# Proteins co-purifying with Flag-tagged SPSB1 from human 293FT cells (rows 1–189 of 379)

SPSB1 is an adaptor protein with a SPRY domain, which binds substrates, and a SOCS box, which recruits Elongin B/C and Cullin-5 to form an E3 ubiquitin ligase that marks targets for degradation. Flag-tagged SPSB1 was overexpressed in human 293FT cells and pulled down with anti-FLAG affinity gel. Pull-downs from cells carrying the empty vector serve as the background control.

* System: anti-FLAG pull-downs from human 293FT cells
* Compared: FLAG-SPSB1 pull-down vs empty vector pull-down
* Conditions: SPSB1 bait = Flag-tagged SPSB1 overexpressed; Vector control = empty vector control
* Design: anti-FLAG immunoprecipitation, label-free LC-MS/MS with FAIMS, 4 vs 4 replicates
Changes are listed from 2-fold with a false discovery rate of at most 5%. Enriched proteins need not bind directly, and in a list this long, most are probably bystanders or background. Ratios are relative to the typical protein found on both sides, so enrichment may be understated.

Of 2946 proteins compared, 379 were enriched.

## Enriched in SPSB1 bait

| gene name | accession | name | factor | consistent replicates |
| --- | --- | --- | --- | --- |
| CDH2 | P19022 | Cadherin-2 | 250-fold | 4/4 |
| UGGT1 | Q9NYU2 | UDP-glucose:glycoprotein glucosyltransferase 1 | 120-fold | 4/4 |
| HUWE1 | Q7Z6Z7 | E3 ubiquitin-protein ligase HUWE1 | 110-fold | 4/4 |
| BAG6 | P46379 | Large proline-rich protein BAG6 | 77-fold | 4/4 |
| KLC1 | Q07866 | Kinesin light chain 1 | 39-fold | 4/4 |
| IMMT | Q16891 | MICOS complex subunit MIC60 | 34-fold | 4/4 |
| ELOC | Q15369 | Elongin-C | 31-fold | 4/4 |
| SLC12A2 | P55011 | Solute carrier family 12 member 2 | 27-fold | 4/4 |
| CTNNB1 | P35222 | Catenin beta-1 | 25-fold | 4/4 |
| AUP1 | Q9Y679 | Lipid droplet-regulating VLDL assembly factor AUP1 | 25-fold | 4/4 |
| SEC16A | O15027 | Protein transport protein Sec16A | 24-fold | 4/4 |
| CTNNA1 | P35221 | Catenin alpha-1 | 24-fold | 4/4 |
| MAGED1 | Q9Y5V3 | Melanoma-associated antigen D1 | 24-fold | 4/4 |
| NUP155 | O75694 | Nuclear pore complex protein Nup155 | 22-fold | 4/4 |
| CPD | O75976 | Carboxypeptidase D | 19-fold | 4/4 |
| LGALS3BP | Q08380 | Galectin-3-binding protein | 18-fold | 4/4 |
| NUP85 | Q9BW27 | Nuclear pore complex protein Nup85 | 17-fold | 4/4 |
| HAX1 | O00165 | HCLS1-associated protein X-1 | 17-fold | 4/4 |
| PTPRF | P10586 | Receptor-type tyrosine-protein phosphatase F | 14-fold | 4/4 |
| ANKLE2 | Q86XL3 | Ankyrin repeat and LEM domain-containing protein 2 | 14-fold | 4/4 |
| DYNC2H1 | Q8NCM8 | Cytoplasmic dynein 2 heavy chain 1 | 14-fold | 4/4 |
| FASTKD5 | Q7L8L6 | FAST kinase domain-containing protein 5, mitochondrial | 14-fold | 4/4 |
| ANAPC5 | Q9UJX4 | Anaphase-promoting complex subunit 5 | 13-fold | 4/4 |
| GTF3C1 | Q12789 | General transcription factor 3C polypeptide 1 | 13-fold | 4/4 |
| TELO2 | Q9Y4R8 | Telomere length regulation protein TEL2 homolog | 13-fold | 4/4 |
| TUT4 | Q5TAX3 | Terminal uridylyltransferase 4 | 13-fold | 4/4 |
| NNT | Q13423 | NAD(P) transhydrogenase, mitochondrial | 13-fold | 4/4 |
| ATP6V0A1 | Q93050 | V-type proton ATPase 116 kDa subunit a 1 | 12-fold | 4/4 |
| GNA13 | Q14344 | Guanine nucleotide-binding protein subunit alpha-13 | 12-fold | 4/4 |
| USP9X | Q93008 | Ubiquitin carboxyl-terminal hydrolase 9X | 11-fold | 4/4 |
| YIF1A | O95070 | Protein YIF1A | 10-fold | 4/4 |
| CTNND1 | O60716 | Catenin delta-1 | 10-fold | 4/4 |
| MAN2A1 | Q16706 | Alpha-mannosidase 2 | 10-fold | 4/4 |
| SLC25A6 | P12236 | ADP/ATP translocase 3 | 10-fold | 4/4 |
| CHEK1 | O14757 | Serine/threonine-protein kinase Chk1 | 9.8-fold | 4/4 |
| GPRASP2 | Q96D09 | G-protein coupled receptor-associated sorting protein 2 | 9.8-fold | 4/4 |
| IPO7 | O95373 | Importin-7 | 9.7-fold | 4/4 |
| ATP6AP2 | O75787 | Renin receptor | 9.2-fold | 4/4 |
| TOMM70 | O94826 | Mitochondrial import receptor subunit TOM70 | 9.1-fold | 4/4 |
| PPP2R1B | P30154 | Serine/threonine-protein phosphatase 2A 65 kDa regulatory subunit A beta isoform | 8.8-fold | 4/4 |
| NEDD8 | Q15843 | Ubiquitin-like protein NEDD8 | 8.8-fold | 4/4 |
| CLCC1 | Q96S66 | Chloride channel CLIC-like protein 1 | 8.6-fold | 4/4 |
| MYO1D | O94832 | Unconventional myosin-Id | 8.5-fold | 4/4 |
| AFG3L2 | Q9Y4W6 | Mitochondrial inner membrane m-AAA protease component AFG3L2 | 8.5-fold | 4/4 |
| CAND2 | O75155 | Cullin-associated NEDD8-dissociated protein 2 | 8.5-fold | 4/4 |
| COMT | P21964 | Catechol O-methyltransferase | 8.4-fold | 4/4 |
| MSI1 | O43347 | RNA-binding protein Musashi homolog 1 | 8.2-fold | 4/4 |
| CISD1 | Q9NZ45 | CDGSH iron-sulfur domain-containing protein 1 | 8.1-fold | 4/4 |
| QSOX2 | Q6ZRP7 | Sulfhydryl oxidase 2 | 8-fold | 4/4 |
| KIAA2013 | Q8IYS2 | Uncharacterized protein KIAA2013 | 7.7-fold | 4/4 |
| ABCB10 | Q9NRK6 | ATP-binding cassette sub-family B member 10, mitochondrial | 7.7-fold | 4/4 |
| ADAM10 | O14672 | Disintegrin and metalloproteinase domain-containing protein 10 | 7.5-fold | 4/4 |
| NUP214 | P35658 | Nuclear pore complex protein Nup214 | 7.5-fold | 4/4 |
| MICU2 | Q8IYU8 | Calcium uptake protein 2, mitochondrial | 7.4-fold | 4/4 |
| MOSPD2 | Q8NHP6 | Motile sperm domain-containing protein 2 | 7.4-fold | 4/4 |
| RETSAT | Q6NUM9 | All-trans-retinol 13,14-reductase | 7.3-fold | 4/4 |
| TEX264 | Q9Y6I9 | Testis-expressed protein 264 | 7.3-fold | 4/4 |
| CPT1A | P50416 | Carnitine O-palmitoyltransferase 1, liver isoform | 7.3-fold | 4/4 |
| SLC4A7 | Q9Y6M7 | Sodium bicarbonate cotransporter 3 | 7.2-fold | 4/4 |
| SCO1 | O75880 | Protein SCO1 homolog, mitochondrial | 7.1-fold | 4/4 |
| NISCH | Q9Y2I1 | Nischarin | 7.1-fold | 4/4 |
| DHRS13 | Q6UX07 | Dehydrogenase/reductase SDR family member 13 | 7.1-fold | 4/4 |
| SLC30A7 | Q8NEW0 | Zinc transporter 7 | 7.1-fold | 4/4 |
| VPS33A | Q96AX1 | Vacuolar protein sorting-associated protein 33A | 7-fold | 4/4 |
| AGPAT1 | Q99943 | 1-acyl-sn-glycerol-3-phosphate acyltransferase alpha | 6.9-fold | 4/4 |
| MED17 | Q9NVC6 | Mediator of RNA polymerase II transcription subunit 17 | 6.9-fold | 4/4 |
| SCFD2 | Q8WU76 | Sec1 family domain-containing protein 2 | 6.7-fold | 4/4 |
| SEL1L | Q9UBV2 | Protein sel-1 homolog 1 | 6.7-fold | 4/4 |
| SLC27A2 | O14975 | Long-chain fatty acid transport protein 2 | 6.7-fold | 4/4 |
| TRO | Q12816 | Trophinin | 6.5-fold | 4/4 |
| TSPYL1 | Q9H0U9 | Testis-specific Y-encoded-like protein 1 | 6.3-fold | 4/4 |
| RO60 | P10155 | RNA-binding protein RO60 | 6.3-fold | 4/4 |
| PBXIP1 | Q96AQ6 | Pre-B-cell leukemia transcription factor-interacting protein 1 | 6.3-fold | 4/4 |
| ADPGK | Q9BRR6 | ADP-dependent glucokinase | 6.2-fold | 4/4 |
| IQGAP3 | Q86VI3 | Ras GTPase-activating-like protein IQGAP3 | 6.2-fold | 4/4 |
| CDC20 | Q12834 | Cell division cycle protein 20 homolog | 6.1-fold | 4/4 |
| SLC39A14 | Q15043 | Metal cation symporter ZIP14 | 5.8-fold | 4/4 |
| PHKB | Q93100 | Phosphorylase b kinase regulatory subunit beta | 5.7-fold | 4/4 |
| TOP2A | P11388 | DNA topoisomerase 2-alpha | 5.7-fold | 4/4 |
| MED16 | Q9Y2X0 | Mediator of RNA polymerase II transcription subunit 16 | 5.5-fold | 4/4 |
| ATL2 | Q8NHH9 | Atlastin-2 | 5.5-fold | 4/4 |
| MRPL24 | Q96A35 | Large ribosomal subunit protein uL24m | 5.5-fold | 4/4 |
| SLC7A1 | P30825 | High affinity cationic amino acid transporter 1 | 5.2-fold | 4/4 |
| GPX4 | P36969 | Phospholipid hydroperoxide glutathione peroxidase GPX4 | 5.2-fold | 4/4 |
| RRP36 | Q96EU6 | Ribosomal RNA processing protein 36 homolog | 5.1-fold | 4/4 |
| NUP153 | P49790 | Nuclear pore complex protein Nup153 | 5.1-fold | 4/4 |
| ATP2B1 | P20020 | Plasma membrane calcium-transporting ATPase 1 | 5.1-fold | 4/4 |
| ACACA | Q13085 | Acetyl-CoA carboxylase 1 | 5-fold | 4/4 |
| COIL | P38432 | Coilin | 5-fold | 4/4 |
| CAD | P27708 | Multifunctional protein CAD | 4.6-fold | 4/4 |
| PIK3R4 | Q99570 | Phosphoinositide 3-kinase regulatory subunit 4 | 4.6-fold | 4/4 |
| NCSTN | Q92542 | Nicastrin | 4.4-fold | 4/4 |
| USP7 | Q93009 | Ubiquitin carboxyl-terminal hydrolase 7 | 4.1-fold | 4/4 |
| AKAP11 | Q9UKA4 | A-kinase anchor protein 11 | 3.7-fold | 4/4 |

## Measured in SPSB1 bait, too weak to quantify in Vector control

| symbol | accession | protein name | replicates detected |
| --- | --- | --- | --- |
| SPSB1 | Q96BD6 | SPRY domain-containing SOCS box protein 1 | 4/4 |
| FAT1 | Q14517 | Protocadherin Fat 1 | 4/4 |
| DSG2 | Q14126 | Desmoglein-2 | 4/4 |
| ARHGEF10 | O15013 | Rho guanine nucleotide exchange factor 10 | 4/4 |
| AMBRA1 | Q9C0C7 | Activating molecule in BECN1-regulated autophagy protein 1 | 4/4 |
| PCDH7 | O60245 | Protocadherin-7 | 4/4 |
| CUL5 | Q93034 | Cullin-5 | 4/4 |
| PKP4 | Q99569 | Plakophilin-4 | 4/4 |
| DCHS1 | Q96JQ0 | Protocadherin-16 | 4/4 |
| UBR4 | Q5T4S7 | E3 ubiquitin-protein ligase UBR4 | 4/4 |
| CELSR2 | Q9HCU4 | Cadherin EGF LAG seven-pass G-type receptor 2 | 4/4 |
| FAT3 | Q8TDW7 | Protocadherin Fat 3 | 4/4 |
| CELSR1 | Q9NYQ6 | Cadherin EGF LAG seven-pass G-type receptor 1 | 4/4 |
| ELOB | Q15370 | Elongin-B | 4/4 |
| PJA1 | Q8NG27 | E3 ubiquitin-protein ligase Praja-1 | 4/4 |
| DMXL2 | Q8TDJ6 | DmX-like protein 2 | 4/4 |
| KIF5A | Q12840 | Kinesin heavy chain isoform 5A | 4/4 |
| TTC1 | Q99614 | Tetratricopeptide repeat protein 1 | 4/4 |
| MAGED4 | Q96JG8 | Melanoma-associated antigen D4 | 4/4 |
| ARVCF | O00192 | Splicing regulator ARVCF | 4/4 |
| USP24 | Q9UPU5 | Ubiquitin carboxyl-terminal hydrolase 24 | 4/4 |
| KIF1A | Q12756 | Kinesin-like protein KIF1A | 4/4 |
| EPHB2 | P29323 | Ephrin type-B receptor 2 | 4/4 |
| FAT4 | Q6V0I7 | Protocadherin Fat 4 | 4/4 |
| CUL2 | Q13617 | Cullin-2 | 4/4 |
| PJA2 | O43164 | E3 ubiquitin-protein ligase Praja-2 | 4/4 |
| BIRC6 | Q9NR09 | Dual E2 ubiquitin-conjugating enzyme/E3 ubiquitin-protein ligase BIRC6 | 4/4 |
| LRIG2 | O94898 | Leucine-rich repeats and immunoglobulin-like domains protein 2 | 4/4 |
| POLE | Q07864 | DNA polymerase epsilon catalytic subunit A | 4/4 |
| UGGT2 | Q9NYU1 | UDP-glucose:glycoprotein glucosyltransferase 2 | 4/4 |
| CLPB | Q9H078 | Mitochondrial disaggregase | 4/4 |
| PCDHGC3 | Q9UN70 | Protocadherin gamma-C3 | 4/4 |
| PTGFRN | Q9P2B2 | Prostaglandin F2 receptor negative regulator | 4/4 |
| SFXN2 | Q96NB2 | Sideroflexin-2 | 4/4 |
| GET4 | Q7L5D6 | Golgi to ER traffic protein 4 homolog | 4/4 |
| OS9 | Q13438 | Protein OS-9 | 4/4 |
| PCDH19 | Q8TAB3 | Protocadherin-19 | 4/4 |
| ECD | O95905 | Protein ecdysoneless homolog | 4/4 |
| PAWR | Q96IZ0 | PRKC apoptosis WT1 regulator protein | 4/4 |
| PPP1R13B | Q96KQ4 | Apoptosis-stimulating of p53 protein 1 | 4/4 |
| PIK3C3 | Q8NEB9 | Phosphatidylinositol 3-kinase catalytic subunit type 3 | 4/4 |
| HTT | P42858 | Huntingtin | 4/4 |
| ANAPC1 | Q9H1A4 | Anaphase-promoting complex subunit 1 | 4/4 |
| AAR2 | Q9Y312 | Protein AAR2 homolog | 4/4 |
| RPS6KA5 | O75582 | Ribosomal protein S6 kinase alpha-5 | 4/4 |
| LRRC40 | Q9H9A6 | Leucine-rich repeat-containing protein 40 | 4/4 |
| HLA-C | P10321 | HLA class I histocompatibility antigen, C alpha chain | 4/4 |
| PCDH1 | Q08174 | Protocadherin-1 | 4/4 |
| UBE2J1 | Q9Y385 | Ubiquitin-conjugating enzyme E2 J1 | 4/4 |
| ANKMY2 | Q8IV38 | Ankyrin repeat and MYND domain-containing protein 2 | 4/4 |
| NUP210 | Q8TEM1 | Nuclear pore membrane glycoprotein 210 | 4/4 |
| FREM2 | Q5SZK8 | FRAS1-related extracellular matrix protein 2 | 4/4 |
| DEGS1 | O15121 | Sphingolipid delta(4)-desaturase DES1 | 4/4 |
| ACSM3 | Q53FZ2 | Acyl-coenzyme A synthetase ACSM3, mitochondrial | 4/4 |
| USP11 | P51784 | Ubiquitin carboxyl-terminal hydrolase 11 | 4/4 |
| TMEM259 | Q4ZIN3 | Membralin | 4/4 |
| POLR3A | O14802 | DNA-directed RNA polymerase III subunit RPC1 | 4/4 |
| RPRD1A | Q96P16 | Regulation of nuclear pre-mRNA domain-containing protein 1A | 4/4 |
| NUP133 | Q8WUM0 | Nuclear pore complex protein Nup133 | 4/4 |
| NUP160 | Q12769 | Nuclear pore complex protein Nup160 | 4/4 |
| IRAK1 | P51617 | Interleukin-1 receptor-associated kinase 1 | 4/4 |
| GNAS | Q5JWF2 | Guanine nucleotide-binding protein G(s) subunit alpha isoforms XLas | 4/4 |
| ERLEC1 | Q96DZ1 | Endoplasmic reticulum lectin 1 | 4/4 |
| BUB1 | O43683 | Mitotic checkpoint serine/threonine-protein kinase BUB1 | 4/4 |
| NCDN | Q9UBB6 | Neurochondrin | 4/4 |
| KCTD3 | Q9Y597 | BTB/POZ domain-containing protein KCTD3 | 4/4 |
| TCAF1 | Q9Y4C2 | TRPM8 channel-associated factor 1 | 4/4 |
| GRAMD1A | Q96CP6 | Protein Aster-A | 4/4 |
| MFN2 | O95140 | Mitofusin-2 | 4/4 |
| SYVN1 | Q86TM6 | E3 ubiquitin-protein ligase synoviolin | 4/4 |
| FBXO5 | Q9UKT4 | F-box only protein 5 | 4/4 |
| POLR1B | Q9H9Y6 | DNA-directed RNA polymerase I subunit RPA2 | 4/4 |
| LRIG1 | Q96JA1 | Leucine-rich repeats and immunoglobulin-like domains protein 1 | 4/4 |
| TTI1 | O43156 | TELO2-interacting protein 1 homolog | 4/4 |
| PSEN1 | P49768 | Presenilin-1 | 4/4 |
| NUP205 | Q92621 | Nuclear pore complex protein Nup205 | 4/4 |
| PCDH9 | Q9HC56 | Protocadherin-9 | 4/4 |
| XPO5 | Q9HAV4 | Exportin-5 | 4/4 |
| AKAP1 | Q92667 | A-kinase anchor protein 1, mitochondrial | 4/4 |
| SDCBP | O00560 | Syntenin-1 | 4/4 |
| CHCHD3 | Q9NX63 | MICOS complex subunit MIC19 | 4/4 |
| DAGLB | Q8NCG7 | Diacylglycerol lipase-beta | 4/4 |
| CCDC85C | A6NKD9 | Coiled-coil domain-containing protein 85C | 4/4 |
| PHKA2 | P46019 | Phosphorylase b kinase regulatory subunit alpha, liver isoform | 4/4 |
| CD9 | P21926 | CD9 antigen | 4/4 |
| RAI14 | Q9P0K7 | Ankycorbin | 4/4 |
| ERBIN | Q96RT1 | Erbin | 4/4 |
| RPAP3 | Q9H6T3 | RNA polymerase II-associated protein 3 | 4/4 |
| CDC23 | Q9UJX2 | Cell division cycle protein 23 homolog | 4/4 |
| DNA2 | P51530 | DNA replication ATP-dependent helicase/nuclease DNA2 | 4/4 |
| BUB1B | O60566 | Mitotic checkpoint serine/threonine-protein kinase BUB1 beta | 4/4 |
| TMX3 | Q96JJ7 | Protein disulfide-isomerase TMX3 | 4/4 |
| USP32 | Q8NFA0 | Ubiquitin carboxyl-terminal hydrolase 32 | 4/4 |
| TRABD | Q9H4I3 | TraB domain-containing protein | 4/4 |
| SH3GLB1 | Q9Y371 | Endophilin-B1 | 4/4 |

Elongin-C (ELOC) and Cullin-5 (CUL5) are enriched with the bait, as expected for a SOCS-box protein that assembles a Cullin-5 ubiquitin ligase. Many cell-surface adhesion proteins also co-purify, including cadherin-2, the large protocadherins FAT1, FAT3 and DCHS1, CELSR1 and CELSR2, desmoglein-2, and the cadherin-associated catenins beta-1 and alpha-1. These come from overexpression in a pull-down, so they may be direct substrates, members of larger complexes, or proteins bound only after cell lysis.